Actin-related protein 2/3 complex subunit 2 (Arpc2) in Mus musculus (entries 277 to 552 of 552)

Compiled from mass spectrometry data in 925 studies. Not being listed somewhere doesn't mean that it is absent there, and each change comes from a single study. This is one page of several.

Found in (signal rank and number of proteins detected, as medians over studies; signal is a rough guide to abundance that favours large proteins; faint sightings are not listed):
cardiomyocytes; no. 770 of 3900 (2 studies, 610 to 930)
gastruloids; no. 870 of 5000 (1 study)
bone marrow stromal cells; no. 350 of 800 (1 study)
hepatocytes; no. 1000 of 6600 (3 studies, 860 to 1300)
Y1 cells; no. 730 of 3400 (1 study)
MII oocytes; no. 900 of 5200 (3 studies, 600 to 1200)
spinal cord; no. 720 of 3300 (5 studies, 500 to 840)
liver; no. 840 of 4500 (95 studies, middle half 650 to 1100)
ventral mesencephalon; no. 490 of 1500 (1 study)
pancreas; no. 1100 of 7000 (3 studies, 980 to 1200)
suprachiasmatic nucleus; no. 490 of 1500 (1 study)
cochlea; no. 460 of 1300 (1 study)
cornea (Mus musculus with Homo sapiens); no. 370 of 830 (1 study)
Pfa1 cells; no. 830 of 4100 (1 study)
subcutaneous adipose tissue; no. 1000 of 6200 (2 studies, 250 to 1800)
colon epithelium (Mus musculus with Citrobacter rodentium); no. 1000 of 6300 (1 study)
4-cell embryo; no. 550 of 1700 (4 studies, 530 to 1200)
spermatocytes; no. 1100 of 7000 (1 study)
preCFU-E bone marrow progenitors; no. 900 of 4400 (1 study)
1-cell embryo; no. 620 of 2000 (2 studies, 540 to 700)
late 2-cell embryo; no. 1000 of 5200 (2 studies, 680 to 1300)
8-cell embryo; no. 610 of 1900 (4 studies, 520 to 1100)
embryonic stem cells; no. 990 of 4900 (26 studies, middle half 800 to 1300)
left ventricle; no. 990 of 4800 (5 studies, 730 to 1600)
testis; no. 1000 of 5200 (9 studies, middle half 960 to 1100)
retina; no. 960 of 4500 (12 studies, middle half 910 to 1100)
cerebral microvessels; no. 690 of 2300 (1 study)
pluripotent stem cells; no. 1200 of 7000 (1 study)
brown adipose tissue; no. 970 of 4300 (11 studies, middle half 700 to 1300)
medial forebrain bundle; no. 570 of 1500 (1 study)
soleus muscle; no. 960 of 4200 (7 studies, 760 to 1700)
C2C12 myoblasts; no. 620 of 1700 (1 study)
LLC cells; no. 1100 of 5500 (1 study)
heart endothelial cells; no. 430 of 820 (1 study)
CT26 cells; no. 700 of 2100 (1 study)
embryo; no. 1100 of 5400 (2 studies, 760 to 1500)
neural stem cells; no. 920 of 3600 (4 studies, 610 to 1200)
visceral adipose tissue; no. 1200 of 6300 (2 studies, 170 to 2300)
periodontal ligament; no. 350 of 500 (1 study)
heart; no. 970 of 3800 (32 studies, middle half 740 to 1300)
morula; no. 770 of 2400 (4 studies, 610 to 1200)
ascites; no. 620 of 1500 (2 studies, 580 to 650)
late 1-cell embryo; no. 1200 of 5200 (2 studies, 840 to 1500)
dendritic cells; no. 380 of 560 (1 study)
spermatogonia; no. 1300 of 5900 (2 studies, 930 to 1600)
heart left ventricle; no. 890 of 2900 (7 studies, 420 to 1200)
retinal progenitor cells; no. 1200 of 4700 (1 study)
right ventricle; no. 1200 of 4800 (4 studies, 730 to 1600)
kidney cortex; no. 710 of 1700 (2 studies, 550 to 870)
blood plasma; no. 720 of 1700 (2 studies)
intestinal crypts; no. 1100 of 3800 (2 studies, 640 to 1500)
MPC3 cells; no. 890 of 2500 (1 study)
tendon; no. 990 of 3000 (2 studies, 960 to 1000)
tibialis anterior muscle; no. 910 of 2400 (2 studies, 880 to 940)
skeletal muscle; no. 1100 of 3600 (13 studies, middle half 940 to 1400)
cortical projection neurons; no. 720 of 1400 (1 study)
Pfa1 embryonic fibroblasts; no. 840 of 1900 (1 study)
extensor digitorum longus muscle; no. 1100 of 3400 (2 studies, 1100 to 1200)
oocytes; no. 1200 of 3600 (5 studies, 520 to 2600)
muscle satellite cells; no. 1000 of 2700 (1 study)
gastrocnemius muscle; no. 1200 of 3400 (5 studies, 970 to 1500)
sperm; no. 1300 of 4200 (3 studies, 1100 to 1700)
cecal submucosal edema; no. 950 of 2100 (1 study)
flexor digitorum brevis muscle; no. 870 of 1700 (1 study)
type II pneumocytes; no. 870 of 1600 (1 study)
heart infarct border zone; no. 1200 of 2900 (1 study)
quadriceps muscle; no. 1200 of 3100 (3 studies, 980 to 1300)
RIL-175 cells; no. 970 of 1900 (1 study)
skeletal muscle fibers; no. 910 of 1700 (2 studies, 810 to 1000)
primary hepatocytes; no. 1600 of 4900 (2 studies, 840 to 2400)
triceps brachii muscle; no. 1000 of 2000 (1 study)
pulmonary artery smooth muscle cells; no. 1100 of 2200 (1 study)
E0771 cells; no. 1800 of 6000 (1 study)
rectus femoris muscle; no. 1400 of 2700 (1 study)
urine; no. 1200 of 2000 (1 study)
round spermatids; no. 2300 of 6100 (2 studies, 1800 to 2700)
cerebrospinal fluid; no. 1300 of 2000 (2 studies, 1300 to 1400)
muscle-tendon junction; no. 2000 of 3400 (1 study)
CGR8 cells; no. 3300 of 6000 (1 study)

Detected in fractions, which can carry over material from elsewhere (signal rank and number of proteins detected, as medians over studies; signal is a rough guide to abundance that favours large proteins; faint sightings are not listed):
T-cell blasts, T-cell immunological synaptosomes; no. 30 of 3300 (1 study)
brain microvessels, microvascular fragments; no. 80 of 9100 (1 study)
bone marrow neutrophils, neutrophil extracellular traps; no. 83 of 4600 (1 study)
splenic dendritic cells, plasma membrane; no. 48 of 1400 (1 study)
bone marrow neutrophils, neutrophil extracellular traps (Mus musculus with SFTS virus); no. 100 of 4200 (1 study)
embryonic fibroblasts, chromatin gradient fraction 4; no. 86 of 1900 (1 study)
hippocampus, cytosol; no. 180 of 7800 (1 study)
bone marrow-derived macrophages, culture medium; no. 79 of 1200 (1 study)
bone marrow, cytoplasm; no. 200 of 7300 (1 study)
cortical cultures, culture medium (Mus musculus with Human alphaherpesvirus 1); no. 120 of 2600 (1 study)
cortical neuron neurites, neurites; no. 160 of 4500 (1 study)
C2C12 cells, nucleus; no. 190 of 5800 (1 study)
embryonic fibroblasts, chromatin gradient fraction 5; no. 60 of 570 (1 study)
T-cell blasts, exosomes; no. 150 of 3100 (1 study)
cortical neuron soma, soma; no. 220 of 5800 (1 study)
cortical cultures, culture medium; no. 160 of 2500 (1 study)
cerebral cortex, cytosol; no. 300 of 8200 (1 study)
T cells, extracellular vesicles; no. 83 of 620 (1 study)
MIN6 cells, culture medium; no. 120 of 1100 (1 study)
hippocampus, P2 membrane fraction; no. 200 of 2900 (1 study)
SCLC cells, extracellular vesicles; no. 180 of 2300 (1 study)
cerebral cortex, synaptosomes; no. 300 of 6400 (2 studies, 260 to 340)
dermal microvascular endothelial cells, extracellular vesicles; no. 220 of 3300 (1 study)
HCA1 hepatocellular carcinoma cells, extracellular vesicles; no. 91 of 560 (1 study)
J774 macrophages, light membranes; no. 210 of 3100 (1 study)
bone marrow-derived macrophages, extracellular vesicles; no. 120 of 830 (1 study)
astrocytes, culture medium; no. 260 of 3400 (1 study)
brain, synaptic vesicles; no. 250 of 3100 (1 study)
bone marrow c-Kit+ cells, culture medium; no. 150 of 1000 (1 study)
brain endothelial cells, culture medium; no. 210 of 2000 (1 study)
cortical neurons, membranes; no. 200 of 1900 (1 study)
induced regulatory T cells, cell surface; no. 230 of 2400 (1 study)
MC3T3-E1 cells, matrix vesicles; no. 200 of 1600 (1 study)
lung, nuclear extract; no. 420 of 7400 (1 study)
placenta, extracellular vesicles; no. 180 of 1200 (1 study)
gonadal white adipocytes, culture medium; no. 440 of 6900 (1 study)
pancreatic cancer cells, culture medium; no. 280 of 2800 (1 study)
hippocampus, soluble fraction; no. 210 of 1500 (1 study)
brain, extracellular vesicles; no. 310 of 2900 (2 studies, 290 to 320)
hippocampus, synaptosomes; no. 370 of 3900 (6 studies, 200 to 530)
mesothelial cells, cytosol; no. 390 of 4200 (1 study)
bone marrow, membranes; no. 550 of 8500 (1 study)
RAW264.7 cells, culture medium; no. 160 of 680 (1 study)
small intestinal epithelial cells, cytosol; no. 430 of 4900 (1 study)
hippocampus, FACS-sorted mossy fiber synaptosomes; no. 300 of 2400 (1 study)
small intestine, extracellular vesicles; no. 190 of 900 (1 study)
cerebral cortex, synaptoneurosomes; no. 480 of 5500 (2 studies, 360 to 590)
brain, synaptoneurosomes; no. 430 of 4300 (1 study)
embryonic fibroblasts, chromatin gradient fraction 3; no. 210 of 990 (1 study)
brain, membranes; no. 400 of 3700 (4 studies, 230 to 700)
fibroblasts, culture medium; no. 310 of 1900 (2 studies, 180 to 440)
striatum, extracellular vesicles; no. 200 of 790 (1 study)
brain, synaptosomes; no. 310 of 1800 (1 study)
brown adipose tissue, mitochondria; no. 480 of 4300 (1 study)
MH-S cells, extracellular vesicles; no. 480 of 4300 (1 study)
embryonic fibroblasts, culture medium; no. 350 of 2300 (2 studies, 300 to 410)
C2C12 cells, cytoplasm; no. 620 of 6900 (1 study)
9091 pancreatic cancer cells, culture medium; no. 400 of 2700 (1 study)
tail tendon, soluble fraction; no. 390 of 2600 (1 study)
macrophages, ribosomes; no. 290 of 1400 (1 study)
cortical neurons, axons; no. 260 of 1100 (1 study)
cytotoxic T cells, extracellular vesicles; no. 250 of 1100 (2 studies, 120 to 390)
striatum, synaptic membranes; no. 410 of 2700 (2 studies, 390 to 420)
liver, extracellular vesicles; no. 290 of 1400 (1 study)
reprogrammed hepatocytes, culture medium; no. 330 of 1700 (1 study)
spleen, integral membranes; no. 380 of 2200 (1 study)
synaptosomes; no. 400 of 2300 (2 studies, 340 to 470)
small intestinal epithelial cells, membranes; no. 670 of 6400 (1 study)
inferior colliculus, synaptosome-enriched P2 fraction; no. 590 of 4700 (1 study)
8661 pancreatic cancer cells, culture medium; no. 440 of 2600 (1 study)
striatum synaptosomes, synaptosomes; no. 440 of 2500 (1 study)
hepatic stellate cells, membranes; no. 540 of 3900 (1 study)
splenic dendritic cells, intracellular compartment; no. 340 of 1500 (1 study)
mesothelial cells, membranes; no. 700 of 6000 (1 study)
embryonic fibroblasts, cytoplasm; no. 400 of 2000 (1 study)
hepatocytes, culture medium; no. 340 of 1400 (1 study)
hippocampus, synaptic membranes; no. 500 of 2900 (1 study)
cerebral cortex, synaptic fraction; no. 380 of 1700 (1 study)
embryonic fibroblasts, membranes; no. 570 of 3700 (1 study)
liver, cytoplasm; no. 780 of 6600 (1 study)
retina photoreceptor segments, photoreceptor segments; no. 540 of 3000 (1 study)
hepatic stellate cells, cytosol; no. 550 of 3100 (1 study)
intestinal organoids, mitochondria; no. 530 of 2700 (1 study)
retina outer nuclear layer, outer nuclear layer; no. 590 of 3200 (1 study)
heart left ventricle, soluble fraction; no. 650 of 3800 (1 study)
brain and spinal cord, myelin; no. 700 of 4400 (1 study)
lung, extracellular vesicles; no. 550 of 2600 (1 study)
cerebellum, synaptic membranes; no. 580 of 3000 (1 study)
embryonic stem cells, cytosol; no. 620 of 3300 (1 study)
brain, mitochondria; no. 530 of 2400 (3 studies, 370 to 670)
kidney, nuclear extract; no. 940 of 7200 (1 study)
embryonic stem cells, nucleus; no. 730 of 4200 (3 studies, 380 to 870)
embryonic stem cells, nuclear extract; no. 650 of 3200 (2 studies, 520 to 780)
lung, insoluble fraction; no. 520 of 2000 (1 study)
cancer-associated fibroblasts, culture medium; no. 690 of 3400 (1 study)
kidney, extracted fraction; no. 570 of 2300 (1 study)
liver, nuclear extract; no. 970 of 6500 (1 study)
lung, soluble fraction; no. 530 of 1900 (1 study)
prefrontal cortex, synaptic membranes; no. 690 of 3100 (1 study)
pancreas, soluble fraction; no. 800 of 4000 (1 study)
heart, decellularized extracellular matrix; no. 650 of 2600 (1 study)
E0771 LM2 cells, plasma membrane; no. 750 of 3300 (1 study)
primary hepatocytes, culture medium; no. 690 of 2900 (1 study)
stem cells, chromatin; no. 860 of 4300 (1 study)
GT1-7 cells, light organelle pellet; no. 780 of 3500 (1 study)
iKras PDAC cells, OOPS organic phase; no. 680 of 2600 (1 study)
gastrocnemius muscle, soluble fraction; no. 880 of 4300 (1 study)
heart, membranes; no. 940 of 4900 (1 study)
striatum, synaptosomes; no. 1200 of 7800 (1 study)
primary myoblasts, cytoplasm; no. 890 of 3800 (1 study)
spinal cord, insoluble fraction; no. 940 of 3800 (1 study)
frontal cortex, synaptosomes; no. 890 of 3000 (1 study)
liver, membranes; no. 980 of 3500 (1 study)
GT1-7 cells, mitochondria; no. 1000 of 3400 (1 study)
brain endothelial cells, extracellular vesicles; no. 1300 of 4900 (1 study)
retina, membranes; no. 1200 of 4200 (1 study)

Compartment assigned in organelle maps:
actin cytoskeleton; kidney, liver, tibialis anterior muscle

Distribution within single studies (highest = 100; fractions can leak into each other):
podocytes 100, mesangial cells 77, glomerular endothelial cells 36
brain 100, kidney 65, liver 57
spleen 100, thymus 58, lung 42, kidney 12
cultured microglia 100, microglia 41, BV-2 cells 37
bone marrow 100, spleen 94, brain 80, large intestine 69, down to skeletal muscle 23
fractions of neural stem cells: cytosol 100, whole 51, nucleus 28
fractions of 4T1 cells: blebbisomes 100, 2800 g pellet 56, large extracellular vesicles 51, motile vesicles 42, down to small extracellular vesicles 22

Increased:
adipocyte-derived extracellular vesicles from epididymal white adipose tissue of male C57BL/6J mice, isolated by ultracentrifugation | obese vs lean mice, ultracentrifugation-isolated AdEVs | 2.1× (n=4)
adipocyte-derived extracellular vesicles from epididymal white adipose tissue of male C57BL/6J mice, isolated by size-exclusion chromatography | obese vs lean mice, SEC-isolated AdEVs | 2.8× (n=4)
bronchoalveolar lavage fluid of mice | LPS (48 h) vs unchallenged, wild type mice | 3×
bronchoalveolar lavage fluid of mice | LPS (48 h) vs unchallenged, mannose receptor knockout mice | 3.8×
decellularized extracellular matrix of colon from mice | DSS colitis day 38 vs healthy | 2.3× (n=5)
decellularized extracellular matrix of colon from mice | DSS colitis day 80 vs healthy | 1.9× (n=5)
isolated colonic epithelial cells of mice | epithelial Dhps deletion vs floxed control, both infected with Citrobacter rodentium | 1.7× (n=3)
epididymal visceral white adipose tissue of mice | 4 weeks high-fat diet then 4 weeks chow vs 8 weeks regular chow | 1.9× (n=5)
hearts of 26-day-old Bud23 fl/fl mice | Bud23 knockout (Mck-Cre) vs Cre-negative littermate control | 1.6× (n=3)
heart tissue of mice | heterozygous Chchd10 mutant knock-in vs wild type | 1.5× (n=4)
neutrophils differentiated from mouse Hoxb8 cells for 4 days vs mouse Hoxb8 cell-derived progenitors, before differentiation | day 4 neutrophils vs day 0 progenitors, control cells | 3.5× (n=3)
kidney of adult mice | unilateral ureteral obstruction vs sham operation | 2× (n=5)
liver of adult C57BL/6 mice | NRF1 knockout vs control | 1.7× (n=12)
neocortex lysate of CD-1 mice | P0 vs E17 | 1.7× (n=3)
oocytes isolated from mouse ovaries | postnatal day 15 vs day 10 | 1.8× (n=6)
right ventricle of mice | Pkp2 conditional knockout vs control | 1.4× (n=5)
back skin of adult mice | imiquimod with vehicle gel vs vehicle gel only | 1.7× (n=6)
spleen of C57BL/6J mice | 4 weeks vs 1 week of age | 2.1× (n=10)
testis of 11-month-old male mice | human aromatase overexpression (AROM+) vs wild type | 2.4× (n=3)
visceral white adipose tissue of adult male C57BL/6 mice | high-fat diet vs control diet | 1.6× (n=6)

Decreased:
primary B cells from mouse lymph nodes, activated in culture | LPS + IL-4 stimulation vs naive | 1.6× (n=3)
primary B cells from mouse lymph nodes | activated vs naive | 1.7× (n=3)
B cells purified from lymph nodes of adult C57BL/6 mice | anti-CD40 + IL-4 (40 h) vs naive | 2.1× (n=3)
B cells purified from lymph nodes of adult C57BL/6 mice | anti-IgM + anti-CD40 (40 h) vs naive | 1.8× (n=3)
B cells purified from lymph nodes of adult C57BL/6 mice | anti-IgM + anti-CD40 + IL-4 (40 h) vs naive | 2.2× (n=3)
B cells purified from lymph nodes of adult C57BL/6 mice | anti-IgM + IL-4 (40 h) vs naive | 2.5× (n=3)
brown adipose tissue of mice | 12 weeks high-fat diet vs chow diet, in wild type | 1.6× (n=4)
CD8+ T cells from wild-type mice | CD3/CD28 stimulation for 48 h vs not stimulated, Foxk1 knockout | 1.6× (n=4)
cochleae of male BALB/c mice vs cochleae of adult male BALB/c mice | neonatal vs normal-hearing adult | 1.9× (n=3)
EpCAM+ colonic epithelial cells sorted from distal colon of C57BL/6 mice | wild-type C. rodentium-attached cells (6 dpi) vs uninfected | 1.9× (n=3)
EpCAM+ colonic epithelial cells sorted from distal colon of C57BL/6 mice | CRM12 C. rodentium-attached cells (6 dpi) vs uninfected | 2.1× (n=3)
mouse embryonic fibroblasts and early iPSC colonies during reprogramming with Yamanaka factors | CYLD-deficient vs wild-type, day 4 of reprogramming | 1.8× (n=3)
conditioned Opti-MEM medium (secretome) of doxycycline-induced Cas9 mouse embryonic fibroblasts | Dmxl1 and Dmxl2 double knockout vs control sgRNA | 1.7× (n=5)
intestinal epithelial cells isolated from the colon of mice | wild-type Citrobacter rodentium infection vs uninfected | 1.4× (n=2)
mitochondria isolated from liver of adult C3H/HeJ mice | DEN-induced tumor vs saline-treated liver | 2.8× (n=8)
mitochondria isolated from liver of adult C3H/HeJ mice | DEN-induced tumor vs nontumor tissue of DEN-treated mice | 2× (n=9)
matrix vesicles isolated from extracellular matrix of MC3T3-E1 mouse osteoblast cultures | day 21 vs day 7 of osteogenic differentiation | 1.8× (n=3)
oocyte-like cells (mini-oocytes) induced in culture from mouse embryonic stem cells vs fully grown oocytes collected from ovaries of mice | 4F mini-oocytes (day 21) vs in vivo fully grown oocytes | 1.8× (n=3)

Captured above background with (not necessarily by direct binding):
anti-GFP pull-downs from mouse CAD cells | GFP-Eps8 pull-down vs GFP alone, both untreated | quantified only in Eps8 untreated (n=5)
anti-GFP pull-downs from mouse CAD cells | GFP-Eps8 pull-down vs GFP alone, both treated with 50 µM CK-666 for 1 h | quantified only in Eps8 CK-666 (n=5)
GFP-trap pull-downs from mouse CAD cells | GFP-Eps8-deltaCAP pull-down vs GFP alone, both DMSO | quantified only in Eps8-dCAP DMSO (n=4)
anti-HDAC6 pull-downs from mouse fibroblast cells | HDAC6 pull-down in wild-type vs HDAC6 knockout cells, both infected with influenza A virus | 6.4× (n=3)
chromatin immunoprecipitates from formaldehyde-crosslinked lung of C57BL/6N mice | CLOCK pull-down vs IgG control, ZT4 | 2.1× (n=3)
anti-GFP pull-downs from mouse MIN6 cells expressing GFP-liprin-α1 vs anti-GFP pull-downs from mouse MIN6 cells expressing GFP | GFP-liprin-α1 pull-down vs GFP alone, basal glucose | quantified only in Liprin basal (n=3)
streptavidin pull-downs from mouse N2a cells stably expressing myc-APEX2-CCNF | APEX2-CCNF biotinylation with biotin-phenol vs without biotin-phenol | 2.3× (n=3)
streptavidin pull-downs from plantar paw skin of adult mice fed biotin water | Advillin-Cre TurboID vs Cre-negative control, both given biotin water | quantified only in TurboID peripheral terminals (n=9)
anti-FLAG pull-downs from conditionally immortalized mouse podocytes (hsMPs) expressing 3XFLAG-tagged protein | 3XFLAG-YAP pull-down vs 3XFLAG-Ruby pull-down | quantified only in YAP bait (n=5)
anti-FLAG pull-downs from conditionally immortalized mouse podocytes (hsMPs) expressing 3XFLAG-tagged protein | 3XFLAG-TAZ pull-down vs 3XFLAG-Ruby pull-down | quantified only in TAZ bait (n=5)

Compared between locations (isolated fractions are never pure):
extracellular vesicles from mouse 4T1 breast cancer cells | MoVes vs small EVs | 2.1× higher (n=3)
Mus musculus | abscess interface vs cortex, 10 days post infection | 12× higher (n=2)
Mus musculus | brain capillary fraction vs whole brain lysate | 2.1× lower (n=4)
Mus musculus | isolated brain endothelial cells vs full brain tissue | 1.9× lower (n=4)
Mus musculus | GFP-positive interneurons vs GFP-negative cells, both sham | 2.3× lower (n=6)
Mus musculus | kidney vs brain | 1.5× lower (n=2)
Mus musculus | kidney vs brain | 1.4× lower (n=2)
Mus musculus | abscess vs cortex, 4 days post infection | 2.2× higher (n=3)
Mus musculus | abscess vs cortex, 10 days post infection | 12× higher (n=2)
Mus musculus | liver vs kidney | 1.3× higher (n=4)
Mus musculus | liver vs brain | 1.8× lower (n=2)
Mus musculus | lung vs kidney | 3.1× higher (n=3)
Mus musculus membranes | lung vs liver | 2.5× higher (n=3)
Mus musculus nuclear extract | lung vs liver, ZT7 | 1.7× higher (n=3)
Mus musculus | mesangial cells vs endothelial cells | 2.1× higher (n=5)
mouse neural stem cells | nucleus vs whole cell input | 1.8× lower (n=4)
mouse neural stem cells | nucleus vs cytosol | 3.6× lower (n=4)
Mus musculus | podocytes vs endothelial cells | 2.7× higher (n=5)
Mus musculus T-cell blasts | TIS vs parental cell lysate | 10× higher (n=3)
Mus musculus T-cell blasts | exosomes vs parental cell lysate | 2.6× higher (n=3)
Mus musculus T-cell blasts | TIS vs parental cell lysate | 5× higher (n=3)
Mus musculus T-cell blasts | exosomes vs parental cell lysate | 3× higher (n=3)
soleus muscle of mice, dissected into parts | tendon vs central muscle | 7.6× higher (n=4)
soleus muscle of mice, dissected into parts | tendon vs muscle-tendon junction | 3× higher (n=4)
Mus musculus | thymus vs spleen | 1.9× lower (n=3)